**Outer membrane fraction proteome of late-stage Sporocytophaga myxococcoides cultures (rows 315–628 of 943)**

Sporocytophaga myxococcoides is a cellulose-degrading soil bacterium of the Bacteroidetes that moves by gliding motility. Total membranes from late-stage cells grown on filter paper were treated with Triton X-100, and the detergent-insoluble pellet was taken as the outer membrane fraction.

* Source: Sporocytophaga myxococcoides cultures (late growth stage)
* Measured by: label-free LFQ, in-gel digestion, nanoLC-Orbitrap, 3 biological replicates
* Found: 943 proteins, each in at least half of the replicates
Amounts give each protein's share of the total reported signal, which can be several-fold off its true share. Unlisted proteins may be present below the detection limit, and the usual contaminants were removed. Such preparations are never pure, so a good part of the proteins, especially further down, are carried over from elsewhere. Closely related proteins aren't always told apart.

MYP_3187 (Short-chain dehydrogenase) [A0A098LIG3]: 460 ppm; hisC (Histidinol-phosphate aminotransferase) [A0A098LB23]: 460 ppm; bipA (Large ribosomal subunit assembly factor BipA) [A0A098LJ63]: 460 ppm; kynU (Kynureninase) [A0A098LE56]: 450 ppm; MYP_621 (DNA polymerase III subunit epsilon) [A0A098L946]: 450 ppm; MYP_4499 (MerR family transcriptional regulator) [A0A098LLC4]: 440 ppm; rplF (Large ribosomal subunit protein uL6) [A0A098LB14]: 440 ppm; MYP_2122 (Sugar kinase) [A0A098LEQ0]: 440 ppm; rplO (Large ribosomal subunit protein uL15) [A0A098LCD8]: 440 ppm; MYP_211 (HtrA protease/chaperone protein) [A0A098L8E0]: 430 ppm; MYP_2214 (Gliding motility protein) [A0A098LDF9]: 430 ppm; pyrE (Orotate phosphoribosyltransferase) [A0A098LA52]: 420 ppm; atpF (ATP synthase subunit b) [A0A098L9U6]: 420 ppm; obg (GTPase Obg) [A0A098LA66]: 420 ppm; MYP_4685 (1,4-alpha-glucan branching enzyme) [A0A098LKG1]: 410 ppm; MYP_1744 (Thioredoxin domain-containing protein) [A0A098LC40]: 410 ppm; MYP_1889 (Uncharacterized protein) [A0A098LCE3]: 410 ppm; MYP_3412 (DNA-binding protein) [A0A098LJ46]: 400 ppm; MYP_1642 (Outer membrane protein beta-barrel domain-containing protein) [A0A098LDB5]: 400 ppm; panC (Pantothenate synthetase) [A0A098LFH5]: 400 ppm; MYP_3134 (YceI family protein) [A0A098LG07]: 400 ppm; MYP_1909 (beta-glucosidase) [A0A098LCF8]: 400 ppm; MYP_1801 (Porin) [A0A098LE79]: 400 ppm; MYP_4749 (Cytochrome C) [A0A098LLZ8]: 390 ppm; MYP_2021 (Phosphate-specific transport system accessory protein PhoU) [A0A098LFH3]: 390 ppm; MYP_547 (IMP dehydrogenase) [A0A098L8Y5]: 390 ppm; MYP_153 (Molybdopterin-guanine dinucleotide biosynthesis protein MoaC) [A0A098L8S1]: 390 ppm; MYP_984 (beta-N-acetylhexosaminidase) [A0A098LBI1]: 390 ppm; MYP_4163 (Aminopeptidase N) [A0A098LLD1]: 390 ppm; MYP_4035 (Flagellar motor protein MotA) [A0A098LIN6]: 380 ppm.
nuoB (NADH-quinone oxidoreductase subunit B) [A0A098LAP0]: 380 ppm; MYP_3790 (UDP-N-acetylglucosamine acyltransferase) [A0A098LHY0]: 380 ppm; MYP_1887 (Superoxide dismutase) [A0A098LDX8]: 370 ppm; MYP_1641 (Ribonuclease G) [A0A098LE47]: 370 ppm; MYP_2300 (ADP-glyceromanno-heptose 6-epimerase) [A0A098LF38]: 370 ppm; MYP_4929 (Deoxyhypusine synthase) [A0A098LNK6]: 370 ppm; MYP_4774 (Peptidase M42) [A0A098LM23]: 360 ppm; MYP_2621 (Uncharacterized protein) [A0A098LG29]: 360 ppm; MYP_3546 (Outer membrane protein beta-barrel domain-containing protein) [A0A098LIW3]: 360 ppm; MYP_4041 (Manganese ABC transporter) [A0A098LIK0]: 360 ppm; gatA (Glutamyl-tRNA(Gln) amidotransferase subunit A) [A0A098LA36]: 360 ppm; atpG (ATP synthase gamma chain) [A0A098LBF9]: 360 ppm; MYP_2264 (alanine transaminase) [A0A098LDJ6]: 350 ppm; MYP_3156 (Uncharacterized protein) [A0A098LHM9]: 350 ppm; MYP_2456 (TonB-denpendent receptor) [A0A098LFJ4]: 350 ppm; MYP_3075 (DUF2911 domain-containing protein) [A0A098LFV4]: 350 ppm; argC (N-acetyl-gamma-glutamyl-phosphate reductase) [A0A098LBZ3]: 350 ppm; rsmI (Ribosomal RNA small subunit methyltransferase I) [A0A098LAF8]: 350 ppm; MYP_3180 (Uncharacterized protein) [A0A098LG50]: 350 ppm; MYP_745 (Uncharacterized protein) [A0A098LBB8]: 350 ppm; MYP_1057 (DUF72 domain-containing protein) [A0A098LBQ0]: 350 ppm; MYP_924 (Alpha-2-macroglobulin domain-containing protein) [A0A098LB66]: 340 ppm; MYP_2666 (Glycoside hydrolase family 5 domain-containing protein) [A0A098LG73]: 340 ppm; MYP_93 (Phosphate regulon transcriptional regulatory protein PhoB) [A0A098L8Q9]: 340 ppm; MYP_3820 (Uncharacterized protein) [A0A098LI04]: 340 ppm; MYP_4694 (8-amino-7-oxononanoate synthase) [A0A098LLT9]: 340 ppm; MYP_11 (GH3 auxin-responsive promoter) [A0A098L866]: 340 ppm; MYP_985 (Dolichol-phosphate mannosyltransferase in lipid-linked oligosaccharide synthesis cluster) [A0A098LCL6]: 330 ppm; MYP_1274 (non-specific protein-tyrosine kinase) [A0A098LAQ5]: 330 ppm; MYP_1144 (Outer membrane protein beta-barrel domain-containing protein) [A0A098LAF6]: 330 ppm.
MYP_3667 (Uncharacterized protein) [A0A098LJV2]: 330 ppm; MYP_4037 (2,3,4,5-tetrahydropyridine-2,6-dicarboxylate N-succinyltransferase) [A0A098LKG5]: 330 ppm; rplW (Large ribosomal subunit protein uL23) [A0A098LCC0]: 330 ppm; MYP_1185 (Endoglucanase) [A0A098LC01]: 330 ppm; MYP_330 (starch synthase) [A0A098L9M9]: 320 ppm; MYP_3545 (Peptidase C14, caspase catalytic subunit p20, putative) [A0A098LH61]: 320 ppm; MYP_10 (Serine protease) [A0A098L8Y3]: 320 ppm; MYP_782 (Penicillin-binding protein activator LpoB) [A0A098L9G7]: 320 ppm; MYP_3209 (Secretion system C-terminal sorting domain-containing protein) [A0A098LG89]: 320 ppm; gyrA (DNA gyrase subunit A) [A0A098LJK1]: 310 ppm; MYP_2502 (OmpA-like domain-containing protein) [A0A098LGW9]: 310 ppm; MYP_1564 (DUF5723 domain-containing protein) [A0A098LBQ1]: 310 ppm; rpmD (Large ribosomal subunit protein uL30) [A0A098LCT8]: 310 ppm; gcvP (Glycine dehydrogenase (decarboxylating)) [A0A098LC37]: 310 ppm; MYP_736 (NADH dehydrogenase subunit E) [A0A098LAN4]: 300 ppm; atpH (ATP synthase subunit delta) [A0A098L9S1]: 300 ppm; MYP_1908 (Aldo/keto reductase) [A0A098LCH2]: 300 ppm; MYP_1258 (ornithine aminotransferase) [A0A098LAT0]: 300 ppm; leuD (3-isopropylmalate dehydratase small subunit) [A0A098LE81]: 300 ppm; MYP_4158 (Guanylate kinase) [A0A098LLC6]: 290 ppm; MYP_1045 (Glucose sorbosone dehydrogenase) [A0A098LBN1]: 290 ppm; MYP_436 (HlyD family multidrug resistance protein) [A0A098L8M9]: 290 ppm; trpB (Tryptophan synthase beta chain) [A0A098LC74]: 290 ppm; MYP_3171 (histidine kinase) [A0A098LHP4]: 290 ppm; MYP_4913 (acetyl-CoA C-acetyltransferase) [A0A098LML5]: 290 ppm; MYP_3131 (Alpha,alpha-trehalose-phosphate synthase) [A0A098LHK4]: 290 ppm; ettA (Energy-dependent translational throttle protein EttA) [A0A098L9P7]: 290 ppm; MYP_4747 (Cytochrome c oxidase subunit 2) [A0A098LMC1]: 290 ppm; MYP_1670 (Long-chain-fatty-acid--CoA ligase) [A0A098LDD5]: 290 ppm; MYP_4033 (Biopolymer transporter ExbD) [A0A098LL61]: 290 ppm.
cysS (Cysteine--tRNA ligase) [A0A098LKU8]: 290 ppm; MYP_3158 (DUF3857 domain-containing protein) [A0A098LHK8]: 290 ppm; MYP_2911 (CHU large protein) [A0A098LGT5]: 290 ppm; MYP_2040 (Glycosyl transferase family 2) [A0A098LEG4]: 280 ppm; MYP_921 (Cation eflux system protein) [A0A098LB78]: 280 ppm; MYP_2690 (Glycosyl transferase) [A0A098LEU3]: 280 ppm; MYP_2182 (Polysaccharide chain length determinant N-terminal domain-containing protein) [A0A098LEV1]: 280 ppm; topA (DNA topoisomerase 1) [A0A098LAU1]: 280 ppm; MYP_1565 (Uncharacterized protein) [A0A098LD51]: 280 ppm; dapA (4-hydroxy-tetrahydrodipicolinate synthase) [A0A098LM87]: 280 ppm; MYP_2246 (Tryptophan 2,3-dioxygenase) [A0A098LFZ3]: 280 ppm; MYP_2033 (DUF4270 domain-containing protein) [A0A098LD27]: 280 ppm; MYP_4760 (DNA-binding protein) [A0A098LKN9]: 270 ppm; alaS (Alanine--tRNA ligase) [A0A098LDI3]: 270 ppm; hldD (ADP-L-glycero-D-manno-heptose-6-epimerase) [A0A098LMS6]: 270 ppm; proS (Proline--tRNA ligase) [A0A098LCG3]: 260 ppm; proC (Pyrroline-5-carboxylate reductase) [A0A098LDR1]: 260 ppm; MYP_2212 (Beta sliding clamp) [A0A098LEX7]: 260 ppm; accD (Acetyl-coenzyme A carboxylase carboxyl transferase subunit beta) [A0A098LM48]: 260 ppm; MYP_3694 (Hydrolase) [A0A098LHP0]: 260 ppm; dnaJ (Chaperone protein DnaJ) [A0A098LCM5]: 260 ppm; MYP_221 (Carbon-nitrogen hydrolase) [A0A098L8E3]: 260 ppm; MYP_2247 (glutaryl-CoA dehydrogenase (ETF)) [A0A098LF06]: 260 ppm; MYP_51 (cellulase) [A0A098L881]: 260 ppm; MYP_991 (Serine protease) [A0A098LBJ6]: 260 ppm; MYP_1132 (L-glutamate gamma-semialdehyde dehydrogenase) [A0A098LBW1]: 260 ppm; MYP_1091 (RNA polymerase sigma54 factor) [A0A098LCN7]: 260 ppm; MYP_2338 (Signal peptidase I) [A0A098LDS7]: 250 ppm; MYP_3518 (Peptidyl-prolyl cis-trans isomerase) [A0A098LIL4]: 250 ppm; MYP_1622 (TonB-dependent receptor) [A0A098LD98]: 250 ppm.
MYP_2368 (PASTA domain-containing protein) [A0A098LDV5]: 250 ppm; MYP_4638 (Anti-sigma factor antagonist) [A0A098LMR8]: 250 ppm; MYP_3436 (Putative beta-lactamase-inhibitor-like PepSY-like domain-containing protein) [A0A098LIA4]: 250 ppm; gyrB (DNA gyrase subunit B) [A0A098LF02]: 250 ppm; MYP_967 (Gliding motility-like protein) [A0A098LA32]: 250 ppm; ychF (Ribosome-binding ATPase YchF) [A0A098LM09]: 250 ppm; MYP_940 (Glycosyltransferase) [A0A098LBF7]: 250 ppm; MYP_240 (Uncharacterized protein) [A0A098L9G2]: 250 ppm; MYP_3609 (Lactate dehydrogenase-like oxidoreductase) [A0A098LHG2]: 250 ppm; rplU (Large ribosomal subunit protein bL21) [A0A098LML4]: 250 ppm; rpmB (Large ribosomal subunit protein bL28) [A0A098LAP1]: 240 ppm; nadE (Glutamine-dependent NAD(+) synthetase) [A0A098LHZ2]: 240 ppm; MYP_265 (Cell division protein FtsK) [A0A098L9H7]: 240 ppm; accA (Acetyl-coenzyme A carboxylase carboxyl transferase subunit alpha) [A0A098LAQ6]: 240 ppm; MYP_4356 (TonB-dependent receptor plug) [A0A098LJF7]: 240 ppm; MYP_1649 (UvrABC system protein A) [A0A098LBX2]: 240 ppm; MYP_4640 (MFS transporter) [A0A098LKB2]: 240 ppm; MYP_3132 (Lipid/polyisoprenoid-binding YceI-like domain-containing protein) [A0A098LIE5]: 240 ppm; MYP_3589 (Uncharacterized protein) [A0A098LHE2]: 230 ppm; MYP_4389 (Lipoprotein) [A0A098LKX1]: 230 ppm; MYP_4851 (Gingipain domain-containing protein) [A0A098LKU9]: 230 ppm; dnaX (DNA polymerase III subunit gamma/tau) [A0A098L8B0]: 230 ppm; MYP_4042 (Manganese ABC transporter ATP-binding protein) [A0A098LKH0]: 230 ppm; MYP_1093 (Enoyl-CoA hydratase) [A0A098LAD9]: 230 ppm; MYP_3691 (CBM-cenC domain-containing protein) [A0A098LJ98]: 230 ppm; MYP_2495 (Lipopolysaccharide biosynthesis protein) [A0A098LED9]: 220 ppm; rpsQ (Small ribosomal subunit protein uS17) [A0A098LCD0]: 220 ppm; MYP_3517 (DUF4468 domain-containing protein) [A0A098LJQ1]: 220 ppm; MYP_1879 (Tetratricopeptide TPR_2 repeat-containing protein) [A0A098LCD6]: 220 ppm; MYP_3558 (IraD/Gp25-like domain-containing protein) [A0A098LIP9]: 220 ppm.
MYP_100 (Leucine-rich repeat-containing protein) [A0A098L953]: 220 ppm; MYP_1829 (Phosphoglucosamine mutase) [A0A098LCA1]: 220 ppm; MYP_4469 (MoxR-like ATPase) [A0A098LLA4]: 220 ppm; MYP_906 (ATPase AAA) [A0A098LB65]: 210 ppm; MYP_933 (Uroporphyrinogen-III synthase) [A0A098L9Q8]: 210 ppm; hemH (Ferrochelatase) [A0A098LBU7]: 210 ppm; MYP_1552 (Glyceraldehyde-3-phosphate dehydrogenase) [A0A098LD41]: 210 ppm; MYP_2924 (Phosphoribosyl-ATP pyrophosphohydrolase) [A0A098LFD7]: 210 ppm; MYP_1648 (RNA polymerase subunit sigma-24) [A0A098LBV6]: 210 ppm; MYP_2893 (Lipid/polyisoprenoid-binding YceI-like domain-containing protein) [A0A098LGR9]: 200 ppm; MYP_2588 (beta-glucosidase) [A0A098LFX0]: 200 ppm; MYP_558 (AAA domain-containing protein) [A0A098LA89]: 200 ppm; MYP_1574 (SWIM-type domain-containing protein) [A0A098LBQ9]: 200 ppm; MYP_1146 (DUF5723 domain-containing protein) [A0A098LCP8]: 200 ppm; MYP_1060 (Phosphoribosyltransferase domain-containing protein) [A0A098LBP4]: 200 ppm; MYP_3521 (Uncharacterized protein) [A0A098LIT9]: 200 ppm; MYP_773 (Phosphofructokinase) [A0A098L9F0]: 200 ppm; hslU (ATP-dependent protease ATPase subunit HslU) [A0A098LGX3]: 200 ppm; MYP_735 (NADH-quinone oxidoreductase subunit F) [A0A098LBB6]: 200 ppm; MYP_2020 (Phosphate ABC transporter ATP-binding protein) [A0A098LEE6]: 200 ppm; secE (Protein translocase subunit SecE) [A0A098LJ14]: 200 ppm; MYP_1177 (N-acetyltransferase domain-containing protein) [A0A098LBZ5]: 200 ppm; MYP_2112 (cellulase) [A0A098LEP1]: 200 ppm; MYP_2145 (DUF1573 domain-containing protein) [A0A098LER3]: 190 ppm; lysA (Diaminopimelate decarboxylase) [A0A098LDN2]: 190 ppm; MYP_4680 (Uncharacterized protein) [A0A098LKF6]: 190 ppm; MYP_4757 (Type 9 secretion system plug protein N-terminal domain-containing protein) [A0A098LMC7]: 190 ppm; MYP_2275 (Probable cysteine desulfurase) [A0A098LF19]: 190 ppm; mraZ (Transcriptional regulator MraZ) [A0A098LKU4]: 190 ppm; yidC (Membrane protein insertase YidC) [A0A098LDS3]: 190 ppm.
MYP_250 (Outer membrane protein beta-barrel domain-containing protein) [A0A098L9G8]: 190 ppm; MYP_4133 (Sec translocon accessory complex subunit YajC) [A0A098LL99]: 190 ppm; MYP_2725 (Tetracyclin repressor-like C-terminal domain-containing protein) [A0A098LEW9]: 190 ppm; MYP_1451 (Malonyl CoA-acyl carrier protein transacylase) [A0A098LCV9]: 190 ppm; pheT (Phenylalanine--tRNA ligase beta subunit) [A0A098L9P3]: 190 ppm; rpsI (Small ribosomal subunit protein uS9) [A0A098L8A3]: 190 ppm; ppk (Polyphosphate kinase) [A0A098LFY8]: 190 ppm; MYP_3525 (DNA topoisomerase IV subunit A) [A0A098LH40]: 190 ppm; rpmF (Large ribosomal subunit protein bL32) [A0A098LDE8]: 190 ppm; MYP_34 (Aminotransferase) [A0A098L9L3]: 190 ppm; MYP_804 (Prephenate dehydrogenase) [A0A098LAV2]: 190 ppm; MYP_1426 (DEAD/DEAH box helicase) [A0A098LCV4]: 190 ppm; purK (N5-carboxyaminoimidazole ribonucleotide synthase) [A0A098LDP9]: 180 ppm; MYP_1136 (histidine kinase) [A0A098LCP6]: 180 ppm; pheS (Phenylalanine--tRNA ligase alpha subunit) [A0A098LMM8]: 180 ppm; fcl (GDP-L-fucose synthase) [A0A098LBJ3]: 180 ppm; MYP_61 (Dihydrolipoyl dehydrogenase) [A0A098L883]: 180 ppm; cysC (Adenylyl-sulfate kinase) [A0A098LC55]: 180 ppm; MYP_2952 (Radical SAM protein) [A0A098LHX4]: 180 ppm; MYP_4658 (Glycogen debranching enzyme) [A0A098LMT5]: 180 ppm; MYP_3472 (Uncharacterized protein) [A0A098LJL2]: 180 ppm; MYP_95 (Pseudouridylate synthase) [A0A098L950]: 180 ppm; MYP_4456 (Outer membrane protein) [A0A098LJV6]: 180 ppm; MYP_3875 (Alcohol dehydrogenase zinc-binding domain-containing protein) [A0A098LI50]: 180 ppm; MYP_2678 (Alginate export domain-containing protein) [A0A098LG61]: 180 ppm; MYP_1189 (Uracil phosphoribosyltransferase) [A0A098LAI9]: 180 ppm; MYP_2327 (Cell division ATP-binding protein FtsE) [A0A098LF71]: 180 ppm; MYP_993 (Response regulator of ato) [A0A098LA34]: 180 ppm; rplL (Large ribosomal subunit protein bL12) [A0A098LJ20]: 170 ppm; MYP_3507 (Uncharacterized protein) [A0A098LJP2]: 170 ppm.
MYP_2017 (Phosphate-binding protein) [A0A098LEE8]: 170 ppm; murF (UDP-N-acetylmuramoyl-tripeptide--D-alanyl-D-alanine ligase) [A0A098LBV3]: 170 ppm; MYP_1173 (Acetylornithine aminotransferase) [A0A098LAK6]: 170 ppm; MYP_1639 (Histone family protein DNA-binding protein) [A0A098LBW3]: 170 ppm; MYP_23 (Methylcrotonoyl-CoA carboxylase) [A0A098L8P2]: 170 ppm; murG (UDP-N-acetylglucosamine--N-acetylmuramyl-(pentapeptide) pyrophosphoryl-undecaprenol N-acetylglucosamine transferase) [A0A098LJ27]: 170 ppm; MYP_3999 (TonB-dependent receptor plug domain-containing protein) [A0A098LJZ6]: 170 ppm; MYP_941 (Tetratricopeptide repeat protein) [A0A098LB97]: 170 ppm; MYP_2032 (starch synthase) [A0A098LEG3]: 170 ppm; MYP_1671 (DUF4380 domain-containing protein) [A0A098LE53]: 170 ppm; MYP_2261 (ATP-dependent RNA helicase) [A0A098LG11]: 170 ppm; MYP_4729 (KWG repeat-containing protein) [A0A098LLY1]: 170 ppm; ilvA (L-threonine dehydratase) [A0A098LEP2]: 170 ppm; MYP_922 (Cation eflux protein) [A0A098L9S9]: 170 ppm; MYP_4437 (Putative Co/Zn/Cd efflux system membrane fusion protein) [A0A098LL87]: 170 ppm; MYP_4360 (TPM domain-containing protein) [A0A098LJI5]: 170 ppm; MYP_2629 (KWG repeat-containing protein) [A0A098LEQ2]: 170 ppm; MYP_4435 (Outer membrane efflux protein) [A0A098LJQ3]: 170 ppm; MYP_910 (DNA repair ATPase) [A0A098LBF1]: 170 ppm; MYP_620 (SCP domain-containing protein) [A0A098LAE5]: 160 ppm; MYP_2066 (Arylsulfatase) [A0A098LFI2]: 160 ppm; nuoI (NADH-quinone oxidoreductase subunit I) [A0A098L9D2]: 160 ppm; MYP_1669 (Uncharacterized protein) [A0A098LBY4]: 160 ppm; MYP_4955 (aspartate kinase) [A0A098LMN3]: 160 ppm; MYP_241 (TonB-like protein) [A0A098L8F1]: 160 ppm; MYP_4036 (3-hydroxybutyryl-CoA dehydrogenase) [A0A098LIJ6]: 160 ppm; MYP_3690 (Alpha,alpha-trehalose-phosphate synthase) [A0A098LHK2]: 160 ppm; MYP_757 (Ig-like domain-containing protein) [A0A098L9F1]: 160 ppm; MYP_4750 (DUF3341 domain-containing protein) [A0A098LKN0]: 160 ppm; MYP_4006 (Biopolymer transporter ExbB) [A0A098LIH2]: 150 ppm.
MYP_1643 (Gliding motility protein) [A0A098LBV2]: 150 ppm; MYP_4079 (Uncharacterized protein) [A0A098LK59]: 150 ppm; hisA (1-(5-phosphoribosyl)-5-[(5-phosphoribosylamino)methylideneamino] imidazole-4-carboxamide isomerase) [A0A098L924]: 150 ppm; MYP_3922 (Membrane-bound lytic murein transglycosylase D) [A0A098LJS7]: 150 ppm; MYP_151 (Nitrite reductase) [A0A098L8B7]: 150 ppm; MYP_4817 (Cyclohexane-1-carbonyl-CoA dehydrogenase) [A0A098LMG6]: 150 ppm; murA (UDP-N-acetylglucosamine 1-carboxyvinyltransferase) [A0A098LDF6]: 150 ppm; MYP_3932 (ABC transporter ATP-binding protein) [A0A098LJT2]: 150 ppm; rpsK (Small ribosomal subunit protein uS11) [A0A098LCE2]: 150 ppm; MYP_1441 (3-dehydroquinate synthase) [A0A098LCV7]: 150 ppm; leuS (Leucine--tRNA ligase) [A0A098LMX7]: 150 ppm; MYP_964 (Peptidase M28 domain-containing protein) [A0A098LBG6]: 150 ppm; MYP_2208 (Methionyl-tRNA formyltransferase) [A0A098LDH0]: 150 ppm; MYP_532 (C4-type zinc ribbon domain-containing protein) [A0A098L8X5]: 150 ppm; MYP_2729 (DUF1800 domain-containing protein) [A0A098LEY5]: 140 ppm; MYP_1229 (Peptidase M28 domain-containing protein) [A0A098LAL9]: 140 ppm; MYP_159 (Bacteroidetes-specific putative membrane protein) [A0A098L9U1]: 140 ppm; lpxD (UDP-3-O-acylglucosamine N-acyltransferase) [A0A098LJH3]: 140 ppm; nuoC (NADH-quinone oxidoreductase subunit C) [A0A098L9C7]: 140 ppm; MYP_2732 (Two component LuxR family transcriptional regulator) [A0A098LH48]: 140 ppm; panB (3-methyl-2-oxobutanoate hydroxymethyltransferase) [A0A098LB21]: 140 ppm; rpsU (Small ribosomal subunit protein bS21) [A0A098LN78]: 140 ppm; MYP_4812 (NAD-dependent epimerase/dehydratase domain-containing protein) [A0A098LMG3]: 140 ppm; bshC (Putative cysteine ligase BshC) [A0A098LC65]: 140 ppm; MYP_4520 (Ribonucleoside-diphosphate reductase) [A0A098LK23]: 140 ppm; argB (Acetylglutamate kinase) [A0A098LCQ3]: 140 ppm; MYP_3931 (Putative hemolysin secretion transport system membrane protein) [A0A098LI71]: 140 ppm; MYP_4814 (Nucleotide sugar dehydrogenase) [A0A098LM65]: 140 ppm; MYP_319 (Transcriptional regulator) [A0A098L9Y3]: 140 ppm; infB (Translation initiation factor IF-2) [A0A098LKS3]: 140 ppm.
MYP_1297 (Outer membrane protein beta-barrel domain-containing protein) [A0A098LC96]: 140 ppm; MYP_4194 (DNA repair protein RecN) [A0A098LKF3]: 140 ppm; prfA (Peptide chain release factor 1) [A0A098LL80]: 140 ppm; MYP_980 (Enoyl-CoA hydratase) [A0A098LCL5]: 140 ppm; MYP_766 (DNA polymerase III subunit delta) [A0A098LAR0]: 130 ppm; MYP_2785 (Uncharacterized protein) [A0A098LF11]: 130 ppm; MYP_14 (LysM domain-containing protein) [A0A098L9K0]: 130 ppm; MYP_2731 (histidine kinase) [A0A098LGD7]: 130 ppm; cysQ (3'(2'),5'-bisphosphate nucleotidase CysQ) [A0A098LAR9]: 130 ppm; MYP_3826 (histidine kinase) [A0A098LHY2]: 130 ppm; MYP_3727 (Short-chain dehydrogenase) [A0A098LJY3]: 130 ppm; MYP_331 (Glycosyl hydrolase) [A0A098L8I8]: 130 ppm; MYP_2411 (RND family efflux transporter MFP subunit) [A0A098LFB8]: 130 ppm; MYP_1227 (DEAD/DEAH box helicase) [A0A098LC39]: 130 ppm; MYP_1242 (Peptidase M16 domain protein) [A0A098LC52]: 130 ppm; MYP_4250 (3-ketoacyl-ACP reductase) [A0A098LJ97]: 130 ppm; MYP_1602 (beta-glucosidase) [A0A098LD81]: 130 ppm; MYP_1940 (Outer membrane protein beta-barrel domain-containing protein) [A0A098LE29]: 130 ppm; hisS (Histidine--tRNA ligase) [A0A098LA55]: 130 ppm; rpsS (Small ribosomal subunit protein uS19) [A0A098LCC6]: 120 ppm; MYP_885 (UDP-N-acetylmuramate--alanine ligase) [A0A098LBE6]: 120 ppm; MYP_4404 (ABC transporter ATP-binding protein) [A0A098LKY3]: 120 ppm; MYP_3347 (Extradiol dioxygenase) [A0A098LIX4]: 120 ppm; ispG (4-hydroxy-3-methylbut-2-en-1-yl diphosphate synthase (flavodoxin)) [A0A098LMB2]: 120 ppm; MYP_1739 (Uncharacterized protein) [A0A098LC36]: 120 ppm; hemL (Glutamate-1-semialdehyde 2,1-aminomutase) [A0A098LDN7]: 120 ppm; MYP_108 (Two-component response regulator) [A0A098L8R2]: 120 ppm; MYP_3416 (Ig-like domain-containing protein) [A0A098LI93]: 120 ppm; MYP_3406 (DUF4468 domain-containing protein) [A0A098LI86]: 120 ppm; ligA (DNA ligase) [A0A098LKG7]: 120 ppm.
MYP_2180 (A-glycosyltransferase) [A0A098LEU1]: 120 ppm; MYP_2602 (TonB-dependent receptor) [A0A098LGY9]: 120 ppm; MYP_768 (Integral outer membrane protein) [A0A098L9E6]: 120 ppm; MYP_4024 (Oxidoreductase) [A0A098LK14]: 120 ppm; MYP_535 (Porin) [A0A098LA76]: 120 ppm; MYP_3941 (Putative acetyl transferase) [A0A098LI79]: 120 ppm; mnmE (tRNA modification GTPase MnmE) [A0A098LIK4]: 120 ppm; MYP_458 (Endoglucanase) [A0A098LA05]: 120 ppm; MYP_1023 (AsnC family transcriptional regulator) [A0A098LA80]: 120 ppm; MYP_1578 (AAA+ ATPase domain-containing protein) [A0A098LBQ6]: 120 ppm; MYP_2415 (TonB-dependent receptor) [A0A098LDV7]: 120 ppm; ftsY (Signal recognition particle receptor FtsY) [A0A098LC69]: 120 ppm; MYP_4695 (Acetyl-CoA carboxylase) [A0A098LKH2]: 120 ppm; MYP_3307 (PA14 domain-containing protein) [A0A098LIS8]: 110 ppm.